Title: Lipid differences between hippocampus and cerebral cortex in 16-week-old C57BL/6NCrl mice

Hippocampus and cerebral cortex were dissected from saline-perfused male and female C57BL/6NCrl mice at 16 weeks of age. Lipids were extracted with methanol and methyl tert-butyl ether and measured by reversed-phase liquid chromatography–mass spectrometry in negative ion mode. Both regions are forebrain grey matter of similar overall composition.

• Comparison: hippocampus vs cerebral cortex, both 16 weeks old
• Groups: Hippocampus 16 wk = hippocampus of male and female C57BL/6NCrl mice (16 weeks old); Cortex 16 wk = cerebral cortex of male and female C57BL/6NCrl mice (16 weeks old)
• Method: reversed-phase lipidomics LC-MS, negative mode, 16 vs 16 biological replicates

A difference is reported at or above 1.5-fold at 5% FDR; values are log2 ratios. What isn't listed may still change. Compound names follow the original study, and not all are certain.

Of 345 compounds compared, none was higher and 2 lower in “Hippocampus 16 wk” than in “Cortex 16 wk”.

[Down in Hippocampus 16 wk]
metabolite	log2_fold_change	same_direction_in
PE O-36:6 or PE P-36:5	-1.3	16/16
SM 42:3;O2	-0.8	16/16

Two lipids passed the test, an ether-linked, highly unsaturated phosphatidylethanolamine (PE O-36:6 or P-36:5) and a very-long-chain sphingomyelin (SM 42:3;O2), and both are lower in hippocampus. The two regions are otherwise closely similar.